**Nherf1 – Na(+)/H(+) exchange regulatory cofactor NHE-RF1, Rattus norvegicus**

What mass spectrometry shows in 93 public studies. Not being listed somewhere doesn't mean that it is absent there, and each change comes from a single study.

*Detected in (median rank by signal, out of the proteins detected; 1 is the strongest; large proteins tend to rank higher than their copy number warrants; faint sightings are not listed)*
• urine	#42 of 1900 (1 study)
• kidney tubules	#86 of 5900 (1 study)
• kidney	#96 of 4000 (6 studies, 58 to 200)
• glomerulus	#180 of 6200 (1 study)
• INS-1 cells	#200 of 5000 (1 study)
• astrocytes	#200 of 3700 (1 study)
• visual cortex	#170 of 1900 (1 study)
• heart primordium	#340 of 7200 (1 study)
• ependymal cells	#150 of 1100 (1 study)
• INS-1 832/13 cells	#330 of 3200 (1 study)
• bronchoalveolar lavage fluid	#160 of 470 (1 study)
• trigeminal ganglion	#590 of 4800 (1 study)
• frontal cortex	#660 of 5800 (2 studies, 160 to 1200)
• medial prefrontal cortex	#600 of 4500 (1 study)
• cerebellum molecular layer	#710 of 5100 (1 study)
• thymus	#630 of 3800 (1 study)
• lateral septum	#660 of 3800 (1 study)
• hippocampus	#720 of 4400 (9 studies, middle half 620 to 890)
• primitive heart tube	#940 of 7100 (1 study)
• C6 cells	#420 of 1300 (1 study)
• submandibular gland	#780 of 4700 (1 study)
• nucleus accumbens	#890 of 5900 (2 studies, 590 to 1200)
• cerebellar white matter	#820 of 4900 (1 study)
• liver	#730 of 3000 (12 studies, middle half 540 to 890)
• spleen	#700 of 2600 (1 study)
• PC12 cells	#890 of 3600 (3 studies, 630 to 1600)
• spinal cord	#1200 of 5500 (4 studies, 590 to 2500)
• NR8383 cells	#960 of 3700 (2 studies, 520 to 1400)
• lung	#1200 of 5100 (3 studies, 820 to 1500)
• NR8383 macrophages	#620 of 1300 (1 study)
• retina	#450 of 690 (1 study)
• neocortex	#980 of 3300 (1 study)
• brain	#1000 of 3200 (9 studies, middle half 930 to 1400)
• cerebral cortex	#1100 of 3900 (1 study)
• primary hepatocytes	#830 of 2200 (1 study)
• INS-1E cells	#1500 of 6300 (2 studies, 480 to 2500)
• neurointermediate lobe of pituitary	#1800 of 7400 (2 studies, 1300 to 2200)
• liver microtissues	#620 of 880 (1 study)
• cultured neuronal cells	#1700 of 6300 (1 study)
• medial amygdala	#1500 of 4500 (1 study)
• colon	#930 of 1800 (1 study)
• spermatids	#1600 of 4200 (1 study)
• cortical neurons	#1800 of 4700 (1 study)
• testis	#1500 of 2900 (3 studies, 1300 to 1900)
• oligodendrocyte precursor cells	#1600 of 3400 (1 study)
• bone marrow mesenchymal stromal cells	#2600 of 7300 (1 study)
• right atrium	#2300 of 5700 (1 study)
• left atrium	#2400 of 5600 (1 study)
• right ventricle	#2400 of 5300 (1 study)
• prostate	#2200 of 3900 (1 study)
• cardiac fibroblasts	#1900 of 2800 (1 study)
• cardiomyocytes	#2600 of 4700 (2 studies, 2100 to 3100)
• left ventricle	#2800 of 5400 (1 study)
• heart left ventricle	#2300 of 3600 (2 studies)
• spermatocytes	#2500 of 4300 (1 study)
• Sertoli cells	#2600 of 4400 (1 study)
• skeletal muscle	#2300 of 3400 (1 study)
• heart	#2700 of 4400 (5 studies, 1100 to 3000)
• atrial cardiomyocytes	#3000 of 4400 (1 study)

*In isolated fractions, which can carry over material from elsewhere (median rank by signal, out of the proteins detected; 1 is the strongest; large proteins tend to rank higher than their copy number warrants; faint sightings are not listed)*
• urine, extracellular vesicles	#46 of 410 (1 study)
• outer renal cortex, depleted of abundant proteins	#140 of 1500 (1 study)
• juxtamedullary renal cortex, depleted of abundant proteins	#200 of 1500 (1 study)
• hippocampus, synaptoneurosomes	#350 of 3800 (1 study)
• kidney, mitochondria	#180 of 810 (1 study)
• INS-1E cells, cytoplasm	#880 of 6800 (1 study)
• liver, microsomes	#810 of 5400 (1 study)
• frontal cortex, synaptosomes	#1100 of 6700 (1 study)
• hippocampus, synaptosomes	#610 of 2100 (1 study)

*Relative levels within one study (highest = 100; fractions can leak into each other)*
• kidney 100, liver 14, spleen 10, brain 10, down to heart 1
• kidney 100, lung 6, testis 3, skeletal muscle 1
• kidney 100, liver 22, brain 15, testis 6
• microvascular fragment spheroids 100, angiotumoroids 53, tumor cell spheroids 11
• fractions of INS-1E cells: cytoplasm 100, whole 23, membranes 4, nucleus 2

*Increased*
• angiotumoroids of primary rat breast tumor cells co-cultured with adipose-derived microvascular fragments in low-attachment culture vs spheroids of primary rat breast tumor cells grown in low-attachment culture | angiotumoroid (tumor cells plus microvascular fragments) vs tumor cell spheroid | 4.7-fold (n=4)

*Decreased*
• angiotumoroids of primary rat breast tumor cells co-cultured with adipose-derived microvascular fragments in low-attachment culture vs spheroids of rat adipose-derived microvascular fragments grown in low-attachment culture | angiotumoroid (tumor cells plus microvascular fragments) vs microvascular fragment spheroid | 1.9-fold (n=4)
• colonic epithelial cells isolated from male Wistar Munich rats | bile acid diet (1% w/w, 10 days) vs control diet | 1.3-fold (n=5)
• cultured cortical neurons of rat | Staufen2 knockdown vs control shRNA | 1.8-fold (n=4)
• rat INS-1E insulinoma cells | thapsigargin 200 nM (16 h) vs untreated | 1.5-fold (n=2)
• rat INS-1E insulinoma cells | thapsigargin 200 nM (24 h) vs untreated | 1.6-fold (n=2)
• rat INS-1E insulinoma cells | palmitate 0.4 mM (24 h) vs untreated | 1.5-fold (n=2)
• liver microsomal fraction of adult male Wistar rats | morphine (10 mg/kg daily, 10 days) vs saline control | 1.9-fold (n=3)
• rat PC12 cells (total cell lysate) | ATG5 knockout vs wild type | 2.2-fold (n=3)

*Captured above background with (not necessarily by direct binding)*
• streptavidin pull-downs of biotinylated proteins from rat PC12 cells stably expressing miniTurbo constructs | WT CSP-miniTurbo pull-down vs miniTurbo alone, both with biotin | 14-fold (n=3)

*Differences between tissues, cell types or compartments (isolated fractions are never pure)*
• Rattus norvegicus | brain vs liver | 1.5-fold lower (n=3)
• Rattus norvegicus INS-1E cells | cytoplasm vs total lysate | 3.3-fold higher (n=3)
• Rattus norvegicus INS-1E cells | membrane fraction vs total lysate | 6.7-fold lower (n=3)
• Rattus norvegicus INS-1E cells | nucleus vs total lysate | 8.7-fold lower (n=3)
• Rattus norvegicus | kidney vs lung | 23-fold higher (n=8, technical repeats)
• Rattus norvegicus | kidney vs liver | 4.3-fold higher (n=3)
• Rattus norvegicus | tubules vs glomeruli, after ex vivo perifusion | 2.3-fold higher (n=3)
• Rattus norvegicus | lung vs kidney | 16-fold lower (n=4)
• Rattus norvegicus | leg muscle vs kidney | 61-fold lower (n=4)
• Rattus norvegicus | testis vs liver, both fresh frozen | 3.1-fold lower (n=4)
• Rattus norvegicus | testis vs kidney | 30-fold lower (n=4)
• Rattus norvegicus | testis vs liver | 3-fold lower (n=3)

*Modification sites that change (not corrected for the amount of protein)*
• S214 phosphorylation (Q9JJ19): kidney of Wistar rats | cyclosporine A (3 weeks) vs saline vehicle | 1.5-fold lower (n=4)
• S291 phosphorylation (Q9JJ19): differentiated rat L6 myotubes | DNP vs untreated | 1.8-fold higher (n=4)
• S291 phosphorylation (Q9JJ19): differentiated rat L6 myotubes | aripiprazole vs untreated | 1.8-fold higher (n=4)
• S299 phosphorylation (Q9JJ19): differentiated rat L6 myotubes | hyperosmotic stress vs untreated | 3.7-fold lower (n=3)